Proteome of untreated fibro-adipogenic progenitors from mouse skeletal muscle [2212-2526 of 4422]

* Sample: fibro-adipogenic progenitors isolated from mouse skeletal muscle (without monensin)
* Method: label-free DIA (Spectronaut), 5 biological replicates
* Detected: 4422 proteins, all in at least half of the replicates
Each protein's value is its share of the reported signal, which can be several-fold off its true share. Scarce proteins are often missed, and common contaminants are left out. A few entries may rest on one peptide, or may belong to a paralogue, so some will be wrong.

Hpcal1 (Hippocalcin-like protein 1): 66 ppm; Snx7 (Sorting nexin-7): 66 ppm; Ncstn (Nicastrin): 66 ppm; Sypl1 (Synaptophysin-like protein 1): 66 ppm; Tbl2 (Transducin beta-like protein 2): 66 ppm; Clcn7 (H(+)/Cl(-) exchange transporter 7): 66 ppm; Cask (Peripheral plasma membrane protein CASK): 66 ppm; Atp13a1 (Endoplasmic reticulum transmembrane helix translocase): 66 ppm; Renbp (N-acylglucosamine 2-epimerase): 66 ppm; Ube2c (Ubiquitin-conjugating enzyme E2 C): 66 ppm; Opa1 (Dynamin-like GTPase OPA1, mitochondrial): 66 ppm; Mcm2 (DNA replication licensing factor MCM2): 66 ppm; Tsg101 (Tumor susceptibility gene 101 protein): 65 ppm; Ugt1a7 (UDP-glucuronosyltransferase 1A7): 65 ppm.
Dag1 (Dystroglycan 1): 65 ppm; Mmgt1 (ER membrane protein complex subunit 5): 65 ppm; Tmem185b (Transmembrane protein 185B): 65 ppm; Dcakd (Dephospho-CoA kinase domain-containing protein): 65 ppm; Dpy30 (Protein dpy-30 homolog): 65 ppm; Lims1 (LIM and senescent cell antigen-like-containing domain protein 1): 65 ppm; Gsdmd (Gasdermin-D): 65 ppm; Tmed2 (Transmembrane emp24 domain-containing protein 2): 65 ppm; Nudt9 (ADP-ribose pyrophosphatase, mitochondrial): 65 ppm; Csnk2a2 (Casein kinase II subunit alpha'): 65 ppm; Prpf3 (U4/U6 small nuclear ribonucleoprotein Prp3): 65 ppm; Axl (Tyrosine-protein kinase receptor UFO): 65 ppm; Nae1 (NEDD8-activating enzyme E1 regulatory subunit): 65 ppm; Arpin (Arpin): 65 ppm.
Pcid2 (PCI domain-containing protein 2): 65 ppm; Ndrg1 (Protein NDRG1): 65 ppm; Luzp1 (Leucine zipper protein 1): 65 ppm; Gfus (GDP-L-fucose synthase): 65 ppm; Plek (Pleckstrin): 65 ppm; Lama4 (Laminin subunit alpha-4): 65 ppm; Dnajc8 (DnaJ homolog subfamily C member 8): 65 ppm; Tmtc3 (Protein O-mannosyl-transferase TMTC3): 65 ppm; Ghitm (Growth hormone-inducible transmembrane protein): 65 ppm; Nr3c1 (Glucocorticoid receptor): 65 ppm; Tap2 (Antigen peptide transporter 2): 65 ppm; Dek (Protein DEK): 64 ppm; Dnajb12 (DnaJ homolog subfamily B member 12): 64 ppm; Enoph1 (Enolase-phosphatase E1): 64 ppm.
Wdr43 (WD repeat-containing protein 43): 64 ppm; Nup214 (Nuclear pore complex protein Nup214): 64 ppm; Ctps2 (CTP synthase 2): 64 ppm; Ppp2ca (Serine/threonine-protein phosphatase 2A catalytic subunit alpha isoform): 64 ppm; Mon2 (Protein MON2 homolog): 64 ppm; Tspan31 (Tetraspanin-31): 64 ppm; Adamts2 (A disintegrin and metalloproteinase with thrombospondin motifs 2): 64 ppm; Pdpn (Podoplanin): 64 ppm; Tnfrsf10b (Tumor necrosis factor receptor superfamily member 10B): 64 ppm; Commd9 (COMM domain-containing protein 9): 64 ppm; Pak1 (Serine/threonine-protein kinase PAK 1): 64 ppm; Septin5 (Septin-5): 64 ppm; Tmem165 (Putative divalent cation/proton antiporter TMEM165): 64 ppm; Ugcg (Ceramide glucosyltransferase): 64 ppm.
Pfas (Phosphoribosylformylglycinamidine synthase): 64 ppm; Mospd2 (Motile sperm domain-containing protein 2): 64 ppm; Piezo1 (Piezo-type mechanosensitive ion channel component 1): 64 ppm; Acadsb (Short/branched chain specific acyl-CoA dehydrogenase, mitochondrial): 64 ppm; Grb10 (Growth factor receptor-bound protein 10): 64 ppm; Bicd2 (Protein bicaudal D homolog 2): 64 ppm; H2-K1 (H-2 class I histocompatibility antigen, K-B alpha chain): 64 ppm; Bace1 (Beta-secretase 1): 63 ppm; Kpna6 (Importin subunit alpha-7): 63 ppm; Psmb8 (Proteasome subunit beta type-8): 63 ppm; Arhgap17 (Rho GTPase-activating protein 17): 63 ppm; Irgm1 (Immunity-related GTPase family M protein 1): 63 ppm; Fbln7 (Fibulin-7): 63 ppm; Tbrg4 (FAST kinase domain-containing protein 4): 63 ppm.
Scd1 (Acyl-CoA desaturase 1): 63 ppm; Atg7 (Ubiquitin-like modifier-activating enzyme ATG7): 63 ppm; Gabarap (Gamma-aminobutyric acid receptor-associated protein): 63 ppm; Pmpca (Mitochondrial-processing peptidase subunit alpha): 63 ppm; Bud31 (Protein BUD31 homolog): 63 ppm; Smndc1 (Survival of motor neuron-related-splicing factor 30): 63 ppm; Psip1 (PC4 and SFRS1-interacting protein): 63 ppm; Ctbp1 (C-terminal-binding protein 1): 63 ppm; Clpx (ATP-dependent clpX-like chaperone, mitochondrial): 63 ppm; Efnb1 (Ephrin-B1): 63 ppm; Add1 (Alpha-adducin): 63 ppm; Phpt1 (14 kDa phosphohistidine phosphatase): 63 ppm; Necap1 (Adaptin ear-binding coat-associated protein 1): 63 ppm; Pofut2 (GDP-fucose protein O-fucosyltransferase 2): 63 ppm.
Map1s (Microtubule-associated protein 1S): 62 ppm; Serpinf1 (Pigment epithelium-derived factor): 62 ppm; Enpp2 (Autotaxin): 62 ppm; Plxna1 (Plexin-A1): 62 ppm; Hsd17b11 (Estradiol 17-beta-dehydrogenase 11): 62 ppm; Nudcd3 (NudC domain-containing protein 3): 62 ppm; Rbm39 (RNA-binding protein 39): 62 ppm; Pdhx (Pyruvate dehydrogenase protein X component, mitochondrial): 62 ppm; Ndc1 (Nucleoporin NDC1): 62 ppm; Smad2 (Mothers against decapentaplegic homolog 2): 62 ppm; Trim25 (E3 ubiquitin/ISG15 ligase TRIM25): 62 ppm; Smc2 (Structural maintenance of chromosomes protein 2): 62 ppm; Antxr1 (Anthrax toxin receptor 1): 62 ppm; Acap2 (Arf-GAP with coiled-coil, ANK repeat and PH domain-containing protein 2): 62 ppm.
Rab31 (Ras-related protein Rab-31): 62 ppm; Glmp (Glycosylated lysosomal membrane protein): 62 ppm; Emc7 (Endoplasmic reticulum membrane protein complex subunit 7): 62 ppm; P10404 (MLV-related proviral Env polyprotein): 62 ppm; Gsr (Glutathione reductase, mitochondrial): 62 ppm; Lztfl1 (Leucine zipper transcription factor-like protein 1): 62 ppm; Dnajc7 (DnaJ homolog subfamily C member 7): 61 ppm; Gstt1 (Glutathione S-transferase theta-1): 61 ppm; Lemd2 (LEM domain-containing protein 2): 61 ppm; Npdc1 (Neural proliferation differentiation and control protein 1): 61 ppm; Phlda3 (Pleckstrin homology-like domain family A member 3): 61 ppm; Slc7a1 (High affinity cationic amino acid transporter 1): 61 ppm; Cdk5rap3 (CDK5 regulatory subunit-associated protein 3): 61 ppm; Tmem119 (Transmembrane protein 119): 61 ppm.
Golm2 (Protein GOLM2): 61 ppm; B4galt1 (Beta-1,4-galactosyltransferase 1): 61 ppm; Mcm5 (DNA replication licensing factor MCM5): 61 ppm; Fyttd1 (UAP56-interacting factor): 61 ppm; Sh3glb2 (Endophilin-B2): 61 ppm; Sec23b (Protein transport protein Sec23B): 61 ppm; Gigyf2 (GRB10-interacting GYF protein 2): 61 ppm; Igfbp4 (Insulin-like growth factor-binding protein 4): 61 ppm; Aldh6a1 (Methylmalonate-semialdehyde/malonate-semialdehyde dehydrogenase [acylating], mitochondrial): 61 ppm; Nup54 (Nuclear pore complex protein Nup54): 61 ppm; Ube2z (Ubiquitin-conjugating enzyme E2 Z): 61 ppm; Ripk2 (Receptor-interacting serine/threonine-protein kinase 2): 61 ppm; Abhd5 (1-acylglycerol-3-phosphate O-acyltransferase ABHD5): 61 ppm; Cgnl1 (Cingulin-like protein 1): 61 ppm.
Shoc2 (Leucine-rich repeat protein SHOC-2): 61 ppm; Pde6d (Retinal rod rhodopsin-sensitive cGMP 3',5'-cyclic phosphodiesterase subunit delta): 61 ppm; Wls (Protein wntless homolog): 61 ppm; Yipf4 (Protein YIPF4): 60 ppm; Nit2 (Omega-amidase NIT2): 60 ppm; Svep1 (Sushi, von Willebrand factor type A, EGF and pentraxin domain-containing protein 1): 60 ppm; Sorbs3 (Vinexin): 60 ppm; Lamb2 (Laminin subunit beta-2): 60 ppm; Gnpnat1 (Glucosamine 6-phosphate N-acetyltransferase): 60 ppm; Cep170 (Centrosomal protein of 170 kDa): 60 ppm; Sumf2 (Inactive C-alpha-formylglycine-generating enzyme 2): 60 ppm; Dcaf8 (DDB1- and CUL4-associated factor 8): 60 ppm; Nek7 (Serine/threonine-protein kinase Nek7): 60 ppm; Dglucy (D-glutamate cyclase, mitochondrial): 60 ppm.
Sfr1 (Swi5-dependent recombination DNA repair protein 1 homolog): 60 ppm; Crot (Peroxisomal carnitine O-octanoyltransferase): 60 ppm; Snrpc (U1 small nuclear ribonucleoprotein C): 60 ppm; Ccdc124 (Coiled-coil domain-containing protein 124): 60 ppm; RtcA (RNA 3'-terminal phosphate cyclase): 60 ppm; Lsm12 (Protein LSM12): 60 ppm; Ripk1 (Receptor-interacting serine/threonine-protein kinase 1): 60 ppm; Mrps26 (Small ribosomal subunit protein mS26): 60 ppm; Nup62 (Nuclear pore glycoprotein p62): 60 ppm; Zwint (Outer kinetochore KNL1 complex subunit ZWINT): 60 ppm; Fam136a (Protein FAM136A): 59 ppm; Tfam (Transcription factor A, mitochondrial): 59 ppm; Sidt2 (SID1 transmembrane family member 2): 59 ppm; Dnajc1 (DnaJ homolog subfamily C member 1): 59 ppm.
Echdc1 (Ethylmalonyl-CoA decarboxylase): 59 ppm; Cspg4 (Chondroitin sulfate proteoglycan 4): 59 ppm; Tatdn1 (Deoxyribonuclease TATDN1): 59 ppm; Tspan4 (Tetraspanin-4): 59 ppm; Acad8 (Isobutyryl-CoA dehydrogenase, mitochondrial): 59 ppm; Fhip2a (FHF complex subunit HOOK interacting protein 2A): 59 ppm; Sf3b4 (Splicing factor 3B subunit 4): 59 ppm; Nid2 (Nidogen-2): 59 ppm; Usp19 (Ubiquitin carboxyl-terminal hydrolase 19): 59 ppm; Zc3hav1 (Zinc finger CCCH-type antiviral protein 1): 59 ppm; Gga2 (ADP-ribosylation factor-binding protein GGA2): 59 ppm; Naxd (ATP-dependent (S)-NAD(P)H-hydrate dehydratase): 59 ppm; Yipf3 (Protein YIPF3): 59 ppm; Ccar2 (Cell cycle and apoptosis regulator protein 2): 59 ppm.
Pigt (GPI-anchor transamidase component PIGT): 59 ppm; Galk2 (N-acetylgalactosamine kinase): 59 ppm; Tor1aip2 (Torsin-1A-interacting protein 2): 59 ppm; Znf638 (Zinc finger protein 638): 59 ppm; Atxn2 (Ataxin-2): 59 ppm; Ggct (Gamma-glutamylcyclotransferase): 59 ppm; Maged1 (Melanoma-associated antigen D1): 59 ppm; Prps2 (Ribose-phosphate pyrophosphokinase 2): 58 ppm; Nhp2 (H/ACA ribonucleoprotein complex subunit 2): 58 ppm; Ndufaf2 (NADH dehydrogenase [ubiquinone] 1 alpha subcomplex assembly factor 2): 58 ppm; Hp (Haptoglobin): 58 ppm; Ttc39b (Tetratricopeptide repeat protein 39B): 58 ppm; Enpp1 (Ectonucleotide pyrophosphatase/phosphodiesterase family member 1): 58 ppm; Tomm5 (Mitochondrial import receptor subunit TOM5 homolog): 58 ppm.
Ythdf1 (YTH domain-containing family protein 1): 58 ppm; Lgr4 (Leucine-rich repeat-containing G-protein coupled receptor 4): 58 ppm; Smarce1 (SWI/SNF-related matrix-associated actin-dependent regulator of chromatin subfamily E member 1): 58 ppm; C4b (Complement C4-B): 58 ppm; Tmlhe (Trimethyllysine dioxygenase, mitochondrial): 58 ppm; Ndufa13 (NADH dehydrogenase [ubiquinone] 1 alpha subcomplex subunit 13): 58 ppm; Cobll1 (Cordon-bleu protein-like 1): 58 ppm; Adamts1 (A disintegrin and metalloproteinase with thrombospondin motifs 1): 58 ppm; Eef1e1 (Eukaryotic translation elongation factor 1 epsilon-1): 58 ppm; Trim47 (E3 ubiquitin-protein ligase TRIM47): 58 ppm; Clip2 (CAP-Gly domain-containing linker protein 2): 58 ppm; Hexim1 (Protein HEXIM1): 57 ppm; Sptlc1 (Serine palmitoyltransferase 1): 57 ppm; Mrpl15 (Large ribosomal subunit protein uL15m): 57 ppm.
Ik (Protein Red): 57 ppm; Setd7 (Histone-lysine N-methyltransferase SETD7): 57 ppm; Dvl2 (Segment polarity protein dishevelled homolog DVL-2): 57 ppm; Mrps15 (Small ribosomal subunit protein uS15m): 57 ppm; Pmpcb (Mitochondrial-processing peptidase subunit beta): 57 ppm; Nup155 (Nuclear pore complex protein Nup155): 57 ppm; Swi5 (DNA repair protein SWI5 homolog): 57 ppm; P2rx4 (P2X purinoceptor 4): 57 ppm; Dpf2 (Zinc finger protein ubi-d4): 57 ppm; Acyp1 (Acylphosphatase-1): 57 ppm; Tgfb1 (Transforming growth factor beta-1 proprotein): 57 ppm; Sccpdh (Saccharopine dehydrogenase-like oxidoreductase): 57 ppm; Grem1 (Gremlin-1): 57 ppm; Sart1 (U4/U6.U5 tri-snRNP-associated protein 1): 57 ppm.
Elac2 (Zinc phosphodiesterase ELAC protein 2): 57 ppm; Sdf2l1 (Stromal cell-derived factor 2-like protein 1): 57 ppm; Alg2 (Alpha-1,3/1,6-mannosyltransferase ALG2): 57 ppm; Mff (Mitochondrial fission factor): 56 ppm; Nnmt (Nicotinamide N-methyltransferase): 56 ppm; Pkd2 (Polycystin-2): 56 ppm; Stx4 (Syntaxin-4): 56 ppm; Mvd (Diphosphomevalonate decarboxylase): 56 ppm; Prmt5 (Protein arginine N-methyltransferase 5): 56 ppm; Tnfrsf1a (Tumor necrosis factor receptor superfamily member 1A): 56 ppm; Lrrc57 (Leucine-rich repeat-containing protein 57): 56 ppm; Hdgfl2 (Hepatoma-derived growth factor-related protein 2): 56 ppm; Ehd4 (EH domain-containing protein 4): 56 ppm; Cebpb (CCAAT/enhancer-binding protein beta): 56 ppm.
Erlin1 (Erlin-1): 56 ppm; Slit2 (Slit homolog 2 protein): 56 ppm; Triobp (TRIO and F-actin-binding protein): 56 ppm; Kif1c (Kinesin-like protein KIF1C): 56 ppm; Prorsd1 (Prolyl-tRNA synthetase associated domain-containing protein 1): 56 ppm; Limd2 (LIM domain-containing protein 2): 56 ppm; Ndufs7 (NADH dehydrogenase [ubiquinone] iron-sulfur protein 7, mitochondrial): 56 ppm; Otud6b (Deubiquitinase OTUD6B): 56 ppm; Wdr12 (Ribosome biogenesis protein WDR12): 56 ppm; Epb41l1 (Band 4.1-like protein 1): 56 ppm; Skic8 (Superkiller complex protein 8): 56 ppm; Poldip3 (Polymerase delta-interacting protein 3): 56 ppm; Micu1 (Calcium uptake protein 1, mitochondrial): 56 ppm; Acin1 (Apoptotic chromatin condensation inducer in the nucleus): 56 ppm.
Prkca (Protein kinase C alpha type): 56 ppm; Tm9sf1 (Transmembrane 9 superfamily member 1): 56 ppm; Prune1 (Exopolyphosphatase PRUNE1): 56 ppm; Ap1g1 (AP-1 complex subunit gamma-1): 56 ppm; Gusb (Beta-glucuronidase): 56 ppm; Uba3 (NEDD8-activating enzyme E1 catalytic subunit): 56 ppm; Srsf9 (Serine/arginine-rich splicing factor 9): 56 ppm; Mcub (Calcium uniporter regulatory subunit MCUb, mitochondrial): 56 ppm; Wdr77 (Methylosome protein WDR77): 55 ppm; Zfr (Zinc finger RNA-binding protein): 55 ppm; Zranb2 (Zinc finger Ran-binding domain-containing protein 2): 55 ppm; Arih1 (E3 ubiquitin-protein ligase ARIH1): 55 ppm; Mphosph6 (M-phase phosphoprotein 6): 55 ppm; Bag6 (Large proline-rich protein BAG6): 55 ppm.
Dock7 (Dedicator of cytokinesis protein 7): 55 ppm; Sar1b (Small COPII coat GTPase SAR1B): 55 ppm; Susd6 (Sushi domain-containing protein 6): 55 ppm; Ppp5c (Serine/threonine-protein phosphatase 5): 55 ppm; Magoh (Protein mago nashi homolog): 55 ppm; Tmbim6 (Bax inhibitor 1): 55 ppm; Pam (Peptidyl-glycine alpha-amidating monooxygenase): 55 ppm; Ankrd46 (Ankyrin repeat domain-containing protein 46): 55 ppm; Gstz1 (Maleylacetoacetate isomerase): 55 ppm; Acsl5 (Long-chain-fatty-acid--CoA ligase 5): 55 ppm; Fyco1 (FYVE and coiled-coil domain-containing protein 1): 55 ppm; Pros1 (Vitamin K-dependent protein S): 54 ppm; Fkbp15 (FK506-binding protein 15): 54 ppm; Ubr4 (E3 ubiquitin-protein ligase UBR4): 54 ppm.
Stmn1 (Stathmin): 54 ppm; Ddx18 (ATP-dependent RNA helicase DDX18): 54 ppm; Specc1 (Cytospin-B): 54 ppm; Mapk9 (Mitogen-activated protein kinase 9): 54 ppm; Clasp1 (CLIP-associating protein 1): 54 ppm; Galnt1 (Polypeptide N-acetylgalactosaminyltransferase 1): 54 ppm; Hs2st1 (Heparan sulfate 2-O-sulfotransferase 1): 54 ppm; Raet1d (Retinoic acid early-inducible protein 1-delta): 54 ppm; Emilin1 (EMILIN-1): 54 ppm; Nop16 (Nucleolar protein 16): 54 ppm; Spag7 (Sperm-associated antigen 7): 54 ppm; Rabgef1 (Rab5 GDP/GTP exchange factor): 54 ppm; Serping1 (Plasma protease C1 inhibitor): 54 ppm; Prkcd (Protein kinase C delta type): 54 ppm.
Dkc1 (H/ACA ribonucleoprotein complex subunit DKC1): 54 ppm; Amd2/Amd1 (S-adenosylmethionine decarboxylase proenzyme 2): 54 ppm; Acp6 (Lysophosphatidic acid phosphatase type 6): 53 ppm; Yme1l1 (ATP-dependent zinc metalloprotease YME1L1): 53 ppm; Ercc6l (DNA excision repair protein ERCC-6-like): 53 ppm; Cox6a1 (Cytochrome c oxidase subunit 6A1, mitochondrial): 53 ppm; Bdh2 (Dehydrogenase/reductase SDR family member 6): 53 ppm; Abhd16a (Phosphatidylserine lipase ABHD16A): 53 ppm; Rab4b (Ras-related protein Rab-4B): 53 ppm; Zpr1 (Zinc finger protein ZPR1): 53 ppm; Fap (Prolyl endopeptidase FAP): 53 ppm; Inppl1 (Phosphatidylinositol 3,4,5-trisphosphate 5-phosphatase 2): 53 ppm; Pcdhb14 (Protocadherin beta-14): 53 ppm; Nup58 (Nucleoporin p58/p45): 53 ppm.
Rftn1 (Raftlin): 53 ppm; Tbc1d9b (TBC1 domain family member 9B): 53 ppm; Tom1l2 (TOM1-like protein 2): 53 ppm; Znf326 (DBIRD complex subunit ZNF326): 53 ppm; Mgat1 (Alpha-1,3-mannosyl-glycoprotein 2-beta-N-acetylglucosaminyltransferase): 53 ppm; Metap1 (Methionine aminopeptidase 1): 53 ppm; Cul4b (Cullin-4B): 53 ppm; Pip4k2a (Phosphatidylinositol 5-phosphate 4-kinase type-2 alpha): 53 ppm; Kdsr (3-ketodihydrosphingosine reductase): 53 ppm; Szrd1 (SUZ RNA-binding domain-containing): 53 ppm; Smpd2 (Sphingomyelin phosphodiesterase 2): 53 ppm; Tgfb1i1 (Transforming growth factor beta-1-induced transcript 1 protein): 53 ppm; Elmo2 (Engulfment and cell motility protein 2): 53 ppm; Eif4g3 (Eukaryotic translation initiation factor 4 gamma 3): 53 ppm.
Bag5 (BAG family molecular chaperone regulator 5): 53 ppm; Znf330 (Zinc finger protein 330): 53 ppm; Adam17 (Disintegrin and metalloproteinase domain-containing protein 17): 53 ppm; Eml1 (Echinoderm microtubule-associated protein-like 1): 53 ppm; Ogt (UDP-N-acetylglucosamine--peptide N-acetylglucosaminyltransferase 110 kDa subunit): 53 ppm; Txn2 (Thioredoxin, mitochondrial): 53 ppm; Slc27a4 (Long-chain fatty acid transport protein 4): 52 ppm.